Protein content of filamentous neonatal meningitis Escherichia coli strain RS218 grown as colonies on agar (rows 1–468 of 1405)

RS218 is a K1-encapsulated Escherichia coli isolate from neonatal meningitis, belonging to phylogenetic group B2. On solid media it grows as long filaments rather than normal rods, and it cannot use citrate. Bacteria were taken from colonies on lysogenic agar, washed and lysed by freeze–thaw cycles in a deoxycholate buffer, and the soluble fraction was analysed.

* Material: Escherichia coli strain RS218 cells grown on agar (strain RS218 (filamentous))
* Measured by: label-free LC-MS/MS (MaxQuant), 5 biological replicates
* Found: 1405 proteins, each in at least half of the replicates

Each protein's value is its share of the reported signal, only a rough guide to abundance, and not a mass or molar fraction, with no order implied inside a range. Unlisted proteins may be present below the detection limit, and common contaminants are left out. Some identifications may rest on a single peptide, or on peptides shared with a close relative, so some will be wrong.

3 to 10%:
* mdh Malate dehydrogenase
* tufB Elongation factor Tu

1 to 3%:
* ahpC Alkyl hydroperoxide reductase C
* atpA ATP synthase subunit alpha
* fusA Elongation factor G
* glnH Glutamine-binding periplasmic protein
* gltI Glutamate and aspartate transporter subunit periplasmic-binding component of ABC superfamily
* hns DNA-binding protein
* hupA DNA-binding protein HU-alpha
* icdA Isocitrate dehydrogenase
* mglB D-galactose/methyl-galactoside binding periplasmic protein MglB
* oppA Periplasmic oligopeptide-binding protein OppA
* pckA Phosphoenolpyruvate carboxykinase (ATP)
* pgk Phosphoglycerate kinase
* tnaA Tryptophanase

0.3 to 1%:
* acnB Aconitate hydratase B
* acs Acetyl-coenzyme A synthetase
* aldA Aldehyde dehydrogenase A, NAD-linked
* argT Lysine/arginine/ornithine transporter subunit periplasmic-binding component of ABC superfamily
* asd Aspartate-semialdehyde dehydrogenase
* aspC Aminotransferase
* atpD ATP synthase subunit beta
* crr PTS system glucose-specific EIIA component
* cysK Cysteine synthase
* dadX
* dnaK Chaperone protein DnaK
* eno Enolase
* fabB 3-oxoacyl-[acyl-carrier-protein] synthase 1
* fbaA Fructose-bisphosphate aldolase
* fklB Peptidyl-prolyl cis-trans isomerase
* fkpA Peptidyl-prolyl cis-trans isomerase
* frr Ribosome-recycling factor
* gapA Glyceraldehyde-3-phosphate dehydrogenase
* gcvT Aminomethyltransferase
* gltA Citrate synthase
* glyA Serine hydroxymethyltransferase
* gmhA Phosphoheptose isomerase
* gnd 6-phosphogluconate dehydrogenase, decarboxylating
* gpmA 2,3-bisphosphoglycerate-dependent phosphoglycerate mutase
* groEL 60 kDa chaperonin
* groES 10 kDa chaperonin
* hisJ Histidine ABC transporter substrate-binding protein HisJ
* hupB DNA-binding protein HU-beta
* lpd Dihydrolipoyl dehydrogenase
* malE Maltodextrin-binding protein
* ndk Nucleoside diphosphate kinase
* ompA Outer membrane protein A
* rbsB
* rplI 50S ribosomal protein L9
* rpsA 30S ribosomal protein S1
* rpsJ 30S ribosomal protein S10
* sdhA Succinate dehydrogenase flavoprotein subunit
* sodB Superoxide dismutase
* sseA Sulfurtransferase
* sspA Stringent starvation protein A
* sucC Succinyl-CoA ligase
* tal2 Transaldolase
* tig Trigger factor
* tpiA Triosephosphate isomerase
* tpx Probable thiol peroxidase
* trxB Thioredoxin reductase
* tsf Elongation factor Ts
* uspA Universal stress protein
* uspF Universal stress protein F
* uspG Universal stress protein UP12

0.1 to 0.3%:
* A0A418GTF8
* aceA Isocitrate lyase
* ackA Acetate kinase
* acnA Aconitate hydratase
* add Adenosine deaminase
* adk Adenylate kinase
* agp Glucose-1-phosphatase/inositol phosphatase
* aspA Aspartate ammonia-lyase
* astD N-succinylglutamate 5-semialdehyde dehydrogenase
* atpF ATP synthase subunit b
* atpH ATP synthase subunit delta
* bcp thioredoxin-dependent peroxiredoxin
* chuS Heme oxygenase
* clbS Colibactin self-protection protein ClbS
* clpB Chaperone protein ClpB
* cpdB 2',3'-cyclic-nucleotide 2'-phosphodiesterase/3'-nucleotidase
* cspC
* cspE Cold shock protein
* dapA 4-hydroxy-tetrahydrodipicolinate synthase
* dapD 2,3,4,5-tetrahydropyridine-2,6-dicarboxylate N-succinyltransferase
* degP peptidase Do
* deoB Phosphopentomutase
* dhaH phosphoenolpyruvate--glycerone phosphotransferase
* dksA RNA polymerase-binding transcription factor DksA
* dppA ABC transporter substrate-binding protein
* dps DNA protection during starvation protein
* ecfH Lipoprotein
* efeO Iron uptake system component EfeO
* elbB Glyoxalase
* fabA 3-hydroxydecanoyl-[acyl-carrier-protein] dehydratase
* fabD Malonyl CoA-acyl carrier protein transacylase
* fabF 3-oxoacyl-[acyl-carrier-protein] synthase 2
* fabG
* fabI Enoyl-[acyl-carrier-protein] reductase
* fadA 3-ketoacyl-CoA thiolase
* fliY L-cystine-binding protein TcyJ
* fumA
* fur Ferric uptake regulation protein
* galU UTP--glucose-1-phosphate uridylyltransferase
* glcB Malate synthase G
* gldA Glycerol dehydrogenase
* glnS Glutamine--tRNA ligase
* glpK Glycerol kinase
* glpQ glycerophosphodiester phosphodiesterase
* gltX Glutamate--tRNA ligase
* greA Transcription elongation factor GreA
* grxB Glutaredoxin
* gstB Glutathione S-transferase GstB
* hlpA Chaperone protein skp
* hpf Ribosome hibernation promoting factor
* htpG Chaperone protein HtpG
* ihfA Integration host factor subunit alpha
* ileS Isoleucine--tRNA ligase
* irp Salicylate synthase
* iscS Cysteine desulfurase IscS
* ivy Inhibitor of vertebrate lysozyme
* katG Catalase-peroxidase
* kbl 2-amino-3-ketobutyrate coenzyme A ligase
* metQ Lipoprotein
* modA Molybdate ABC transporter periplasmic binding protein
* nadE NH(3)-dependent NAD(+) synthetase
* nlpB Outer membrane protein assembly factor BamC
* nusA Transcription termination/antitermination protein NusA
* osmE Osmotically-inducible putative lipoprotein OsmE
* osmY Osmotically-inducible protein Y
* pepD Cytosol non-specific dipeptidase
* pepN Aminopeptidase N
* pepQ Xaa-Pro dipeptidase
* pfkB Phosphofructokinase
* pflB Formate acetyltransferase
* pgl 6-phosphogluconolactonase
* ppiB Peptidyl-prolyl cis-trans isomerase
* pps Phosphoenolpyruvate synthase
* prlC oligopeptidase A
* proX Glycine betaine transporter subunit periplasmic-binding component of ABC superfamily
* prsA Ribose-phosphate pyrophosphokinase
* purA Adenylosuccinate synthetase
* purD Phosphoribosylamine--glycine ligase
* pykA Pyruvate kinase
* rplA 50S ribosomal protein L1
* rplF 50S ribosomal protein L6
* rplJ 50S ribosomal protein L10
* rplK 50S ribosomal protein L11
* rplY 50S ribosomal protein L25
* rpoA DNA-directed RNA polymerase subunit alpha
* rpsF 30S ribosomal protein S6
* rpsG 30S ribosomal protein S7
* rpsM 30S ribosomal protein S13
* rpsO 30S ribosomal protein S15
* rpsP 30S ribosomal protein S16
* rraA Regulator of ribonuclease activity A
* sdhB Succinate dehydrogenase iron-sulfur subunit
* secB Protein-export protein SecB
* secD Protein translocase subunit SecD
* serC Phosphoserine aminotransferase
* serS Serine--tRNA ligase
* slyD Peptidyl-prolyl cis-trans isomerase
* sodA Superoxide dismutase
* solA N-methyl-L-tryptophan oxidase
* sucA 2-oxoglutarate dehydrogenase E1 component
* sucB Dihydrolipoyllysine-residue succinyltransferase component of 2-oxoglutarate dehydrogenase complex
* sucD Succinyl-CoA ligase
* tktA Transketolase
* tolB Protein TolB
* trxA Thioredoxin
* upp Uracil phosphoribosyltransferase
* uxuA Mannonate dehydratase
* valS Valine--tRNA ligase
* yajC Sec translocon accessory complex subunit YajC
* yceI Protein YceI
* ydjA Putative NAD(P)H nitroreductase
* yeaD Putative glucose-6-phosphate 1-epimerase
* yfiA
* ygfZ tRNA-modifying protein YgfZ
* yiaE Glyoxylate/hydroxypyruvate reductase B
* yjgF Ketoacid-binding protein
* yncE Uncharacterized protein YncE
* yniA Probable ketoamine kinase YniA
* ysgA Hydrolase

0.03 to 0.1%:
* accA Acetyl-coenzyme A carboxylase carboxyl transferase subunit alpha
* accB Biotin carboxyl carrier protein of acetyl-CoA carboxylase
* accC Biotin carboxylase
* aceB Malate synthase
* aceE Pyruvate dehydrogenase E1 component
* aceF Acetyltransferase component of pyruvate dehydrogenase complex
* acpP Acyl carrier protein
* acrA Acriflavin resistance protein A
* adhC S-(hydroxymethyl)glutathione dehydrogenase
* adhE Aldehyde-alcohol dehydrogenase
* ahpF Alkyl hydroperoxide reductase subunit F
* alaS Alanine--tRNA ligase
* ansB asparaginase
* aphA Class B acid phosphatase
* apt Adenine phosphoribosyltransferase
* arcA Aerobic respiration control protein ArcA
* argS Arginine--tRNA ligase
* aroD 3-dehydroquinate dehydratase
* aroK Shikimate kinase 1
* asnS Asparagine--tRNA ligase
* aspS Aspartate--tRNA ligase
* astC Succinylornithine transaminase
* atpC ATP synthase epsilon chain
* atpG ATP synthase gamma chain
* azoR FMN-dependent NADH-azoreductase
* bamA Outer membrane protein assembly factor BamA
* betB NAD/NADP-dependent betaine aldehyde dehydrogenase
* bglA 6-phospho-beta-glucosidase A
* can Carbonic anhydrase
* carB Carbamoyl-phosphate synthase (glutamine-hydrolyzing)
* CE10_3157
* CE10_A59
* clpP ATP-dependent Clp protease proteolytic subunit
* cmk Cytidylate kinase
* cpxR Transcriptional regulatory protein CpxR
* crl Sigma factor-binding protein Crl
* crp Catabolite activator protein
* cyoA Ubiquinol oxidase subunit 2
* cysP Thiosulfate transporter subunit periplasmic-binding component of ABC superfamily
* cysQ 3'(2'),5'-bisphosphate nucleotidase CysQ
* cysS Cysteine--tRNA ligase
* dapE Succinyl-diaminopimelate desuccinylase
* dcp Dipeptidyl carboxypeptidase
* dcrB Inner membrane lipoprotein DcrB
* ddlA D-alanine--D-alanine ligase
* deoA Thymidine phosphorylase
* deoC Deoxyribose-phosphate aldolase
* deoD Purine nucleoside phosphorylase DeoD-type
* dhaK phosphoenolpyruvate--glycerone phosphotransferase
* dkgA Methylglyoxal reductase DkgA
* dld D-lactate dehydrogenase
* dsbA Thiol:disulfide interchange protein
* dsdA D-serine dehydratase
* dut Deoxyuridine 5-triphosphate nucleotidohydrolase
* eco Ecotin
* ECS88_2855 Uncharacterized protein
* ECS88_2891 Uncharacterized protein
* ECS88_2910 Lysozyme inhibitor LprI N-terminal domain-containing protein
* ECS88_2919 DUF4325 domain-containing protein
* ECS88_4891 Antigen 43 (AG43) (Fluffing protein)
* eda KHG/KDPG aldolase
* efp Elongation factor P
* entB Enterobactin synthase component B
* ERFG_01038 NADH-quinone oxidoreductase
* fabH 3-oxoacyl-[acyl-carrier-protein] synthase 3
* fbaB Fructose-bisphosphate aldolase class 1
* fdhE Protein FdhE
* fldA Flavodoxin
* fliC Flagellin
* fmt Methionyl-tRNA formyltransferase
* fpr Flavodoxin/ferredoxin--NADP reductase
* frdA Fumarate reductase flavoprotein subunit
* fre NAD(P)H-flavin reductase
* ftsZ Cell division protein FtsZ
* fucO Lactaldehyde reductase
* galE UDP-glucose 4-epimerase
* galF UTP--glucose-1-phosphate uridylyltransferase
* galM Aldose 1-epimerase
* gcvH Glycine cleavage system H protein
* gcvP Glycine dehydrogenase (decarboxylating)
* glnB Nitrogen regulatory protein P-II
* gltL Glutamate and aspartate transporter subunit ATP-binding component of ABC superfamily
* gor
* gpmI 2,3-bisphosphoglycerate-independent phosphoglycerate mutase
* gpt Xanthine phosphoribosyltransferase
* grpE Protein GrpE
* grxC Glutaredoxin
* gshA Glutamate--cysteine ligase
* guaA GMP synthase [glutamine-hydrolyzing]
* hchA Molecular chaperone Hsp31 and glyoxalase 3
* hemB Delta-aminolevulinic acid dehydratase
* hemC Porphobilinogen deaminase
* hemE Uroporphyrinogen decarboxylase
* hemL Glutamate-1-semialdehyde 2,1-aminomutase
* hflK Protein HflK
* hisF Imidazole glycerol phosphate synthase subunit HisF
* hisS Histidine--tRNA ligase
* hscB Co-chaperone protein HscB
* hslO 33 kDa chaperonin
* ihfB Integration host factor subunit beta
* ilvB Acetolactate synthase
* infC Translation initiation factor IF-3
* iscR HTH-type transcriptional regulator IscR
* ispF 2-C-methyl-D-erythritol 2,4-cyclodiphosphate synthase
* kdgR HTH-type transcriptional regulator KdgR
* kdsA 2-dehydro-3-deoxyphosphooctonate aldolase
* kdsB 3-deoxy-manno-octulosonate cytidylyltransferase
* kpsU 3-deoxy-manno-octulosonate cytidylyltransferase
* leuS Leucine--tRNA ligase
* lolA Outer-membrane lipoprotein carrier protein
* lplA Lipoate-protein ligase A
* lpp Major outer membrane lipoprotein Lpp
* lrp
* luxS S-ribosylhomocysteine lyase
* lysS Lysine--tRNA ligase
* lysU Lysine--tRNA ligase
* maeA NAD-dependent malic enzyme
* maeB NADP-dependent malic enzyme
* manA Mannose-6-phosphate isomerase
* map Methionine aminopeptidase
* mdoD Glucans biosynthesis protein D
* metG Methionine--tRNA ligase
* metK S-adenosylmethionine synthase
* mgsA Methylglyoxal synthase
* moaB Molybdenum cofactor biosynthesis protein B
* mog Molybdopterin adenylyltransferase
* mpl UDP-N-acetylmuramate--L-alanyl-gamma-D-glutamyl-meso-2,6-diaminoheptandioate ligase
* mppA Murein tripeptide (L-ala-gamma-D-glutamyl-meso-DAP) transporter subunit periplasmic-binding component of ABC superfamily
* mrp
* msrA Peptide methionine sulfoxide reductase MsrA
* mtn 5-methylthioadenosine/S-adenosylhomocysteine nucleosidase
* murA UDP-N-acetylglucosamine 1-carboxyvinyltransferase
* murD UDP-N-acetylmuramoylalanine--D-glutamate ligase
* narL Nitrate/nitrite response regulator protein NarL
* neuB N-acetylneuraminate synthase
* neuD NeuD protein
* nfnB
* nifU
* nrdB
* nuoC NADH-quinone oxidoreductase subunit C/D
* nuoF NADH-quinone oxidoreductase subunit F
* nusG Transcription termination/antitermination protein NusG
* osmC Peroxiredoxin OsmC
* pal Peptidoglycan-associated lipoprotein
* panC Pantothenate synthetase
* pdxB Erythronate-4-phosphate dehydrogenase
* pepB Peptidase B
* pgi Glucose-6-phosphate isomerase
* pgm Phosphoglucomutase
* phoP Transcriptional regulatory protein PhoP
* pmbA Metalloprotease PmbA
* pnp Polyribonucleotide nucleotidyltransferase
* potD Putrescine-binding periplasmic protein
* ppa Inorganic pyrophosphatase
* ppiA Peptidyl-prolyl cis-trans isomerase
* ppiD Peptidylprolyl isomerase
* proS Proline--tRNA ligase
* pspA Regulatory protein for phage-shock-protein operon
* pta Phosphate acetyltransferase
* ptsH Phosphocarrier protein HPr
* ptsI Phosphoenolpyruvate-protein phosphotransferase
* purC Phosphoribosylaminoimidazole-succinocarboxamide synthase
* purH Bifunctional purine biosynthesis protein PurH
* purT Phosphoribosylglycinamide formyltransferase 2
* pykF Pyruvate kinase
* pyrC Dihydroorotase
* pyrE Orotate phosphoribosyltransferase
* pyrG CTP synthase
* qor NADPH:quinone reductase
* rbfA Ribosome-binding factor A
* rfaD ADP-L-glycero-D-manno-heptose-6-epimerase
* rfbA Glucose-1-phosphate thymidylyltransferase
* rfbB dTDP-glucose 4,6-dehydratase 1
* ribA GTP cyclohydrolase-2
* ribC
* ribD Riboflavin biosynthesis protein RibD
* ribH 6,7-dimethyl-8-ribityllumazine synthase
* rimP Ribosome maturation factor RimP
* rnk Regulator of nucleoside diphosphate kinase
* rpiA Ribose-5-phosphate isomerase A
* rplC 50S ribosomal protein L3
* rplD 50S ribosomal protein L4
* rplE 50S ribosomal protein L5
* rplL 50S ribosomal protein L7/L12
* rplM 50S ribosomal protein L13
* rplQ 50S ribosomal protein L17
* rplX 50S ribosomal protein L24
* rpmB 50S ribosomal protein L28
* rpmD 50S ribosomal protein L30
* rpmE 50S ribosomal protein L31
* rpoB DNA-directed RNA polymerase subunit beta
* rpoC DNA-directed RNA polymerase subunit beta
* rpoZ DNA-directed RNA polymerase subunit omega
* rpsB 30S ribosomal protein S2
* rpsD 30S ribosomal protein S4
* rpsE 30S ribosomal protein S5
* rpsH 30S ribosomal protein S8
* rpsQ 30S ribosomal protein S17
* rpsS 30S ribosomal protein S19
* rpsT 30S ribosomal protein S20
* rsmC Ribosomal RNA small subunit methyltransferase C
* selD Selenide, water dikinase
* slyA Transcriptional regulator SlyA
* slyB Outer membrane lipoprotein
* speE Polyamine aminopropyltransferase
* ssb Single-stranded DNA-binding protein
* sthA Soluble pyridine nucleotide transhydrogenase
* stpA DNA-binding protein
* surA Chaperone SurA
* tdcB L-threonine dehydratase catabolic TdcB
* tdcF
* tdh L-threonine 3-dehydrogenase
* thrC Threonine synthase
* thrS Threonine--tRNA ligase
* treC Alpha,alpha-phosphotrehalase
* trpA Tryptophan synthase alpha chain
* trpS Tryptophan--tRNA ligase
* tsx Nucleoside-specific channel-forming protein Tsx
* typA Large ribosomal subunit assembly factor BipA
* tyrB Aminotransferase
* tyrS Tyrosine--tRNA ligase
* ucpA NAD(P)-dependent oxidoreductase
* udp Uridine phosphorylase
* ung Uracil-DNA glycosylase
* uspE Universal stress protein E
* uxuB D-mannonate oxidoreductase
* wecF TDP-N-acetylfucosamine:lipid II N-acetylfucosaminyltransferase
* wrbA NAD(P)H dehydrogenase (quinone)
* yaeH UPF0325 protein YaeH
* yajG Lipoprotein
* yajQ UPF0234 protein YajQ
* ybaY
* ybeL
* ybhC Pectinesterase
* ybiC Hydroxyacid dehydrogenase
* ybiS
* ycbL
* ycgK G-type lysoyme inhibitor PliG
* ychF Ribosome-binding ATPase YchF
* yciK Oxoacyl-(Acyl carrier protein) reductase
* ydeN Sulfatase
* ydfG NADP-dependent 3-hydroxy acid dehydrogenase YdfG
* ydgH DUF1471 domain-containing protein
* ydhD Glutaredoxin
* yeaA Peptide methionine sulfoxide reductase MsrB
* yecA Metal-binding protein
* yedD Lipoprotein
* yeeX UPF0265 protein YeeX
* yfbU UPF0304 protein YfbU
* yfeX Deferrochelatase/peroxidase
* yfgC Beta-barrel assembly-enhancing protease
* yfgD Arsenate reductase
* yfgL Outer membrane protein assembly factor BamB
* yfiD Autonomous glycyl radical cofactor
* yfiO Outer membrane protein assembly factor BamD
* ygeA Racemase
* yggX Probable Fe(2+)-trafficking protein
* ygiC Enzyme
* ygiN Probable quinol monooxygenase YgiN
* yhbS Uncharacterized N-acetyltransferase YhbS
* yhcB Z-ring associated protein G
* yhdH Oxidoreductase, Zn-dependent and NAD(P)-binding
* yhgI Fe/S biogenesis protein NfuA
* yhhX Oxidoreductase with NAD(P)-binding Rossmann-fold domain
* yhjJ Zinc-dependent peptidase
* yiaF Barrier effect co-colonization resistance factor
* yibN Uncharacterized protein YibN
* yidA Sugar phosphatase YidA
* yifE Macrodomain Ori protein
* yihX glucose-1-phosphatase
* yjeI Lipoprotein
* yniC Hexitol phosphatase B
* yoaB RutC family protein YoaB
* yqcA Flavoprotein
* yqjH Siderophore interacting protein
* yraM Penicillin-binding protein activator LpoA
* yrbC Intermembrane phospholipid transport system binding protein MlaC
* ytfJ Protein YtfJ
* ytfP Gamma-glutamylcyclotransferase family protein
* zwf Glucose-6-phosphate 1-dehydrogenase

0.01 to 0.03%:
* pfkA ATP-dependent 6-phosphofructokinase isozyme 1
* pyrF Orotidine 5-phosphate decarboxylase
* rplU 50S ribosomal protein L21
* yeiP Elongation factor P-like protein

Elongation factor Tu is the most abundant protein, ahead of malate dehydrogenase, ATP synthase subunit alpha and elongation factor G. Nucleoid-associated proteins HU-alpha and H-NS sit in the top twenty-five, alongside periplasmic binding proteins for peptides, amino acids and sugars (OppA, GltI, MglB, GlnH). Because insoluble debris was removed after lysis, integral membrane proteins are likely under-represented.